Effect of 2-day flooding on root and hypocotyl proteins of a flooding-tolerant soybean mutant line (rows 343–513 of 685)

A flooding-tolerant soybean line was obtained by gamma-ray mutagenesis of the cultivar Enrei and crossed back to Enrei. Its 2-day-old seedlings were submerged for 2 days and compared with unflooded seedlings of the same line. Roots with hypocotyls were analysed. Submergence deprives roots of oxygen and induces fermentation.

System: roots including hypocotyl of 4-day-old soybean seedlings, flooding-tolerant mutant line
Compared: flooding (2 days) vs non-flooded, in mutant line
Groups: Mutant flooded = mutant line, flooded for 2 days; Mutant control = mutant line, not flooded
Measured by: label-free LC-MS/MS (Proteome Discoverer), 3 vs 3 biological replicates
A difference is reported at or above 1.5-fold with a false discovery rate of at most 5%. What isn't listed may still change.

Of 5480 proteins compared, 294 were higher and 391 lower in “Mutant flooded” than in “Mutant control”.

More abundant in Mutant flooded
Aminotran_5 domain-containing protein (LOC100796732) [I1NEU8]: 2x, 3/3 agree, q=0.01; Protein SLE2 (SLE2) [I1JLC8]: 2x, 3/3 agree, q=0.02; Uncharacterized protein (C6TK48): 2x, 3/3 agree, q=0.02; GYF domain-containing protein (LOC100810477) [K7MFC0]: 2x, 3/3 agree, q=0.006; C2 domain-containing protein (LOC100777852) [I1KW96]: 2x, 3/3 agree, q=0.03; Basic 7S globulin 2 (Q8RVH5): 2x, 3/3 agree, q=0.01; Seed maturation protein PM30 (PM30) [Q9XET0]: 2x, 3/3 agree, q=0.02; SHSP domain-containing protein (LOC100779969) [A0A0R0GA14]: 2x, 3/3 agree, q=0.02; TPR_REGION domain-containing protein (LOC100799789) [I1KMW4]: 2x, 3/3 agree, q=0.003; Pectinesterase (LOC100782892) [I1J7T0]: 2x, 3/3 agree, q=0.02; Arf-GAP domain-containing protein (LOC100785169) [I1KX25]: 2x, 3/3 agree, q=0.003; Glycosyltransferase N-terminal domain-containing protein (LOC100816177) [I1KWD8]: 2x, 3/3 agree, q=0.04; SHSP domain-containing protein (GLYMA_13G176300) [A0A0R4J4X6]: 2x, 3/3 agree, q=0.01; t-SNARE coiled-coil homology domain-containing protein (C6T1E1): 2x, 3/3 agree, q=0.01; REF/SRPP-like protein (GLYMA_08G104200) [I1KS18]: 1.9x, 3/3 agree, q=0.03; Cysteine proteinase inhibitor (GLYMA_13G189500) [I1M0K3]: 1.9x, 3/3 agree, q=0.004; Lea protein (LOC732637) [Q39873]: 1.9x, 3/3 agree, q=0.002; Cysteine proteinase inhibitor (GLYMA_14G038300) [A0A0R0G8Z2]: 1.9x, 3/3 agree, q=0.05; Uncharacterized protein (LOC100305849) [C6SWV4]: 1.9x, 3/3 agree, q=0.01.
Branchpoint-bridging protein (LOC100800982) [I1LNT7]: 1.9x, 3/3 agree, q=0.04; Heme-binding protein 2-like (LOC100809242) [C6TFW8]: 1.9x, 3/3 agree, q=0.03; DUF1264 domain-containing protein (GLYMA_11G252800) [I1LN49]: 1.9x, 3/3 agree, q=0.0003; Glycosyltransferase (SG-9) [I1MKT8]: 1.9x, 3/3 agree, q=0.002; CBS domain-containing protein (GLYMA_13G365800) [A0A0R0GZ36]: 1.9x, 3/3 agree, q=0.01; UBX domain-containing protein (LOC100784059) [I1K0C8]: 1.9x, 3/3 agree, q=0.002; HABP4_PAI-RBP1 domain-containing protein (LOC100805110) [I1KJK0]: 1.9x, 3/3 agree, q=0.04; ANK_REP_REGION domain-containing protein (GLYMA_02G113900) [I1JEB4]: 1.9x, 3/3 agree, q=0.03; Glycosyltransferase (SG-4) [I1J5P9]: 1.9x, 3/3 agree, q=0.03; cobW domain-containing protein (EU3) [C6T9B1]: 1.9x, 3/3 agree, q=0.006; Uricase (GLYMA_20G072400) [A0A0R0E8N5]: 1.9x, 3/3 agree, q=0.0007; Pectinesterase (GLYMA_03G029400) [A0A0R0KE56]: 1.9x, 3/3 agree, q=0.03; TPR_REGION domain-containing protein (LOC100782310) [I1KHE4]: 1.8x, 3/3 agree, q=0.03; Thioredoxin domain-containing protein (LOC100812734) [I1NG02]: 1.8x, 3/3 agree, q=0.002; Uncharacterized protein (LOC100790416) [I1LR42]: 1.8x, 3/3 agree, q=0.03; 51 kDa seed maturation protein (PGMPM10) [Q39801]: 1.8x, 3/3 agree, q=0.004; Chalcone-flavonone isomerase family protein (GLYMA_04G222400) [A0A0R4J387]: 1.8x, 3/3 agree, q=0.004; Lipoxygenase (Lx3) [B3TDK6]: 1.8x, 3/3 agree, q=0.001; PPDK_N domain-containing protein (LOC100788421) [K7MS29]: 1.8x, 3/3 agree, q=0.01.
Glutathione peroxidase (C6SZK3): 1.8x, 3/3 agree, q=0.004; Malonate--CoA ligase (LOC100813324) [I1KGM8]: 1.8x, 3/3 agree, q=0.03; Pyruvate kinase (LOC100037452) [I1N5N0]: 1.8x, 3/3 agree, q=0.008; MaoC-like domain-containing protein (GLYMA_06G019900) [I1K7F5]: 1.8x, 3/3 agree, q=0.03; DUF7733 domain-containing protein (LOC100784533) [I1LDP2]: 1.8x, 3/3 agree, q=0.007; Cysteine proteinase inhibitor (GLYMA_14G038200) [C6SV68]: 1.8x, 3/3 agree, q=0.02; Rab-GAP TBC domain-containing protein (LOC100775232) [K7LM54]: 1.8x, 3/3 agree, q=0.007; FYVE-type domain-containing protein (C6T9B7): 1.8x, 3/3 agree, q=0.008; VID27 domain-containing protein (LOC100807600) [I1K7Z6]: 1.8x, 3/3 agree, q=0.05; Phospholipid scramblase (LOC100784576) [I1LP93]: 1.8x, 3/3 agree, q=0.04; Uncharacterized protein (GLYMA_17G223300) [A0A0R0FSB9]: 1.8x, 3/3 agree, q=0.05; Ribosomal protein L13a (LOC100499978) [C6SYZ8]: 1.8x, 3/3 agree, q=0.003; Glycosyltransferase (LOC100816053) [I1JE17]: 1.8x, 3/3 agree, q=0.0009; C2 domain-containing protein (LOC100796499) [K7MQM3]: 1.8x, 3/3 agree, q=0.04; SHSP domain-containing protein (GLYMA_08G212000) [A0A0R4J3X4]: 1.8x, 3/3 agree, q=0.03; Peroxidase (GLYMA_15G163500) [A0A0R0GAY5]: 1.8x, 3/3 agree, q=0.04; RCC1-like domain-containing protein (LOC100792894) [I1K517]: 1.8x, 3/3 agree, q=0.03; sterol 14alpha-demethylase (LOC100810799) [I1KJM6]: 1.8x, 3/3 agree, q=0.01; Fiber protein Fb11 (LOC100785256) [I1JS10]: 1.7x, 3/3 agree, q=0.02.
HMA domain-containing protein (GLYMA_20G187100) [A0A0R0EEE4]: 1.7x, 3/3 agree, q=0.008; TPR_REGION domain-containing protein (LOC100799725) [I1JV82]: 1.7x, 3/3 agree, q=0.02; ER membrane protein complex subunit 3 (LOC100816887) [I1KYL4]: 1.7x, 3/3 agree, q=0.02; SHSP domain-containing protein (C6SVX0): 1.7x, 3/3 agree, q=0.02; G-patch domain-containing protein (LOC100781621) [K7MHI8]: 1.7x, 3/3 agree, q=0.05; Copper ion binding (GLYMA_07G060800) [A0A0R0J624]: 1.7x, 3/3 agree, q=0.02; Peptide-methionine (R)-S-oxide reductase (LOC100499893) [C6SXW1]: 1.7x, 3/3 agree, q=0.05; Phosphate transporter (Q8W198): 1.7x, 3/3 agree, q=0.004; Bulb-type lectin domain-containing protein (LOC100804561) [I1M307]: 1.7x, 3/3 agree, q=0.04; Peroxidase (GLYMA_14G201700) [I1MBI9]: 1.7x, 3/3 agree, q=0.03; PfkB domain-containing protein (LOC100778752) [A0A0R0G0T0]: 1.7x, 3/3 agree, q=0.004; DUF642 domain-containing protein (LOC100779277) [A0A0R0IVF1]: 1.7x, 3/3 agree, q=0.02; SAP domain-containing protein (LOC100786288) [I1MYV2]: 1.7x, 3/3 agree, q=0.02; Glutaredoxin domain-containing protein (LOC100306093) [C6SXY3]: 1.7x, 3/3 agree, q=0.006; J domain-containing protein (LOC100797487) [I1KEY3]: 1.7x, 3/3 agree, q=0.03; Eukaryotic translation initiation factor 5A (C6SY82): 1.7x, 3/3 agree, q=0.04; Mitochondrial 28S ribosomal protein S34 (LOC100777329) [I1MDA0]: 1.7x, 3/3 agree, q=0.03; Hydrolase_4 domain-containing protein (LOC100811435) [K7MXK9]: 1.7x, 3/3 agree, q=0.04; Seed maturation protein PM34 (PM34) [Q9LLQ6]: 1.7x, 3/3 agree, q=0.01.
L-lactate dehydrogenase (GLYMA_05G058100) [A0A0R0JRB0]: 1.7x, 3/3 agree, q=0.002; Uncharacterized protein (LOC100792974) [I1L2S8]: 1.7x, 3/3 agree, q=0.007; Uncharacterized protein (LOC100306274) [I1JVB1]: 1.7x, 3/3 agree, q=0.03; VOC domain-containing protein (LOC100527071) [C6T374]: 1.7x, 3/3 agree, q=0.01; Hypersensitive induced reaction protein 4 (HIR4) [C6TN05]: 1.7x, 3/3 agree, q=0.02; J domain-containing protein (LOC100781426) [K7L479]: 1.7x, 3/3 agree, q=0.02; 26S proteasome non-ATPase regulatory subunit 5 (LOC100785671) [I1KDR0]: 1.7x, 3/3 agree, q=0.01; Coatomer subunit zeta (LOC100527022) [C6T321]: 1.7x, 3/3 agree, q=0.03; Peroxiredoxin (C6TB70): 1.7x, 3/3 agree, q=0.003; MI domain-containing protein (LOC100816500) [I1KDI8]: 1.6x, 3/3 agree, q=0.04.

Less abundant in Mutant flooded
Methyltransferase PMT26 (LOC100790783) [I1K510]: 2.5x, 3/3 agree, q=0.004; Methyltransferase PMT26 (LOC100775179) [I1KNV8]: 2.5x, 3/3 agree, q=0.02; PLCXc domain-containing protein (LOC100805096) [I1K702]: 2.5x, 3/3 agree, q=0.01; CYTH domain-containing protein (LOC100778542) [I1LZU4]: 2.5x, 3/3 agree, q=0.002; Ras-related protein Rab11A (C6T447): 2.4x, 3/3 agree, q=0.03; Inositol-3-phosphate synthase (MIPS1) [A1Z0H8]: 2.4x, 2/2 agree, q=0.01; Ribonuclease T(2) (LOC100778239) [I1J5R4]: 2.4x, 3/3 agree, q=0.04; Heparanase-like protein 3 (LOC100802477) [I1MHW9]: 2.4x, 3/3 agree, q=0.04; SPX domain-containing protein (LOC100808181) [I1L2Z2]: 2.4x, 3/3 agree, q=0.01; Chlorophyll a-b binding protein, chloroplastic (LOC100784089) [I1KHL4]: 2.4x, 3/3 agree, q=0.03; PMR5N domain-containing protein (LOC100818476) [I1MER4]: 2.4x, 3/3 agree, q=0.002; Fe2OG dioxygenase domain-containing protein (LOC100815288) [I1MLV5]: 2.4x, 3/3 agree, q=0.05; LEA_2 domain-containing protein (LOC100819194) [I1MCZ5]: 2.4x, 3/3 agree, q=0.005.
Phytocyanin domain-containing protein (LOC100306522) [C6SZQ8]: 2.4x, 3/3 agree, q=0.03; Cytochrome c domain-containing protein (LOC100777056) [C6TIQ7]: 2.4x, 2/2 agree, q=0.03; 6-hydroxymethyl-7,8-dihydropterin pyrophosphokinase (LOC100808899) [K7K7V7]: 2.4x, 3/3 agree, q=0.02; Aldedh domain-containing protein (ALDH2B1) [I1J5A5]: 2.4x, 3/3 agree, q=0.004; Aldedh domain-containing protein (GLYMA_17G091000) [I1MTI7]: 2.4x, 3/3 agree, q=0.004; Carboxypeptidase (LOC100797295) [I1M4H1]: 2.3x, 3/3 agree, q=0.04; ABC transporter B family member 1 (LOC100814667) [I1NAB2]: 2.3x, 3/3 agree, q=0.009; FAD-binding PCMH-type domain-containing protein (LOC100813706) [I1KRB5]: 2.3x, 3/3 agree, q=0.004; Dirigent protein (C6SYP7): 2.3x, 3/3 agree, q=0.002; Lipase (LOC100803830) [K7N361]: 2.3x, 3/3 agree, q=0.01; FACT complex subunit SSRP1 (LOC100780190) [I1J7R6]: 2.3x, 3/3 agree, q=0.04; Uncharacterized GPI-anchored protein At5g19230-like domain-containing protein (LOC100806610) [I1LBD2]: 2.2x, 3/3 agree, q=0.03; Nucleoside diphosphate kinase (LOC100811753) [C6TA28]: 2.2x, 3/3 agree, q=0.02.
Fiber protein Fb15 (LOC100816387) [I1L1D9]: 2.2x, 3/3 agree, q=0.04; ABC transporter domain-containing protein (LOC100779615) [I1KMK2]: 2.2x, 3/3 agree, q=0.01; NAB domain-containing protein (LOC100812919) [I1K6B1]: 2.2x, 3/3 agree, q=0.02; RRM domain-containing protein (GLYMA_11G117600) [K7LP97]: 2.2x, 3/3 agree, q=0.002; Pyr_redox_2 domain-containing protein (LOC100818210) [K7LQ40]: 2.2x, 2/2 agree, q=0.04; Methyltransferase (LOC100810763) [I1K108]: 2.2x, 3/3 agree, q=0.0002; Fiber protein Fb34 (C6SVC7): 2.2x, 3/3 agree, q=0.001; Xyloglucan endotransglucosylase/hydrolase (GLYMA_16G150300) [A0A0R0FQV9]: 2.2x, 3/3 agree, q=0.02; Methyltransferase (SMT2-1) [D2D5G3]: 2.2x, 3/3 agree, q=0.009; Aspartic proteinase (SOYAP2) [I1NBM7]: 2.2x, 3/3 agree, q=0.005; Methyltransferase (GLYMA_06G020700) [I1K7G0]: 2.2x, 3/3 agree, q=0.0003; Alpha-mannosidase (LOC100806748) [I1MN42]: 2.1x, 2/2 agree, q=0.05; Deoxyuridine 5'-triphosphate nucleotidohydrolase (LOC100794055) [K7MPZ4]: 2.1x, 3/3 agree, q=0.009.
PMR5N domain-containing protein (LOC100779598) [I1KET7]: 2.1x, 3/3 agree, q=0.02; Asparagine synthetase [glutamine-hydrolyzing] (GLYMA_14G195000) [I1MBC5]: 2.1x, 3/3 agree, q=0.0006; Fructan 6-exohydrolase (LOC100806753) [I1MXA0]: 2.1x, 3/3 agree, q=0.01; 11-oxo-beta-amyrin 30-oxidase (LOC100781923) [A0A0R0H2Z4]: 2.1x, 3/3 agree, q=0.02; Glucose-1-phosphate adenylyltransferase (LOC100808791) [I1LQ25]: 2.1x, 3/3 agree, q=0.05; Chlorophyll a-b binding protein, chloroplastic (GLYMA_06G194900) [A0A0R0JQ91]: 2.1x, 3/3 agree, q=0.04; PKS_ER domain-containing protein (LOC100809071) [C6THI3]: 2.1x, 3/3 agree, q=0.01; Uncharacterized protein (LOC100775285) [I1LRP4]: 2.1x, 3/3 agree, q=0.04; V-type proton ATPase subunit E (C6SX09): 2.1x, 3/3 agree, q=0.02; Glycosyltransferase (LOC100802215) [I1LJG0]: 2.1x, 3/3 agree, q=0.005; COBRA-like protein (GLYMA_04G160100) [I1JWM6]: 2.1x, 3/3 agree, q=0.05; DUF642 domain-containing protein (LOC100776765) [I1M9K9]: 2.1x, 3/3 agree, q=0.01; Dirigent protein (GLYMA_03G147900) [A0A0R4J2V8]: 2.1x, 3/3 agree, q=0.004.
Peptidase A1 domain-containing protein (LOC100775446) [I1LLG3]: 2.1x, 3/3 agree, q=0.004; Lipase_GDSL domain-containing protein (LOC100818460) [I1MA39]: 2.1x, 3/3 agree, q=0.04; LRRNT_2 domain-containing protein (LOC100796207) [I1ND63]: 2.1x, 3/3 agree, q=0.03; CSC1-like protein ERD4 (LOC100797118) [I1M1I9]: 2x, 3/3 agree, q=0.008; Peptidase A1 domain-containing protein (LOC100797345) [I1KYC6]: 2x, 3/3 agree, q=0.01; Remorin (C6T1T3): 2x, 3/3 agree, q=0.01; AAA domain-containing protein (LOC100813164) [I1KRH0]: 2x, 3/3 agree, q=0.02; Hexosyltransferase (LOC100792155) [I1N6I1]: 2x, 3/3 agree, q=0.01; Phytocyanin domain-containing protein (GLYMA_06G270000) [I1KEH1]: 2x, 3/3 agree, q=0.002; Uroporphyrinogen decarboxylase (LOC100817154) [I1LMX6]: 2x, 3/3 agree, q=0.006; Rhamnogalacturonase A/B/Epimerase-like pectate lyase domain-containing protein (LOC100777503) [A0A0R0GA40]: 2x, 3/3 agree, q=0.02; (1->3)-beta-glucan endohydrolase (LOC100794295) [K7KRR7]: 2x, 3/3 agree, q=0.05; Lactamase_B domain-containing protein (LOC100786167) [I1K3H5]: 2x, 3/3 agree, q=0.05.
Peroxidase (C6TI50): 2x, 3/3 agree, q=0.02; Glutathione peroxidase (C6SY48): 2x, 3/3 agree, q=0.02; Ras-related protein RABA2a (LOC100797258) [C6TJF9]: 2x, 3/3 agree, q=0.002; NAD(P)-bd_dom domain-containing protein (LOC100790835) [C6THA9]: 2x, 3/3 agree, q=0.03; CRAL-TRIO domain-containing protein (LOC100788197) [I1KP02]: 2x, 3/3 agree, q=0.002; V-ATPase 69 kDa subunit (GLYMA_07G002300) [I1KG34]: 2x, 3/3 agree, q=0.03; Peroxidase (GLYMA_09G022400) [A0A0R0I2M6]: 2x, 3/3 agree, q=0.01; Small ribosomal subunit protein uS9c (LOC100305975) [C6SXF0]: 2x, 3/3 agree, q=0.01; Mitochondrial Rho GTPase (LOC100781897) [I1NIY9]: 2x, 3/3 agree, q=0.01; Potassium transporter (LOC100814313) [I1NCT8]: 2x, 3/3 agree, q=0.01; FAD-binding PCMH-type domain-containing protein (GLYMA_05G122000) [A0A0R0K0E5]: 2x, 3/3 agree, q=0.008; Transmembrane 9 superfamily member (LOC100802084) [I1LZN1]: 2x, 3/3 agree, q=0.04; Trans-cinnamate 4-monooxygenase (LOC100818985) [I1MBL5]: 2x, 3/3 agree, q=0.03.
Protein EXORDIUM-like 2 (LOC100788174) [I1MDX7]: 2x, 3/3 agree, q=0.02; Auxin-repressed protein (GLYMA_15G076500) [I1MEL2]: 1.9x, 3/3 agree, q=0.01; Leucine-rich repeat-containing N-terminal plant-type domain-containing protein (GLYMA_02G242700) [A0A0R0L0K1]: 1.9x, 3/3 agree, q=0.04; RRM domain-containing protein (LOC100800877) [I1MHW2]: 1.9x, 3/3 agree, q=0.02; Asparagine synthetase [glutamine-hydrolyzing] (GLYMA_11G171400) [I1LLM2]: 1.9x, 3/3 agree, q=0.004; Xyloglucan endotransglucosylase/hydrolase (LOC100790013) [C6TH50]: 1.9x, 3/3 agree, q=0.004; AAA domain-containing protein (LOC100816731) [K7MLF2]: 1.9x, 3/3 agree, q=0.005.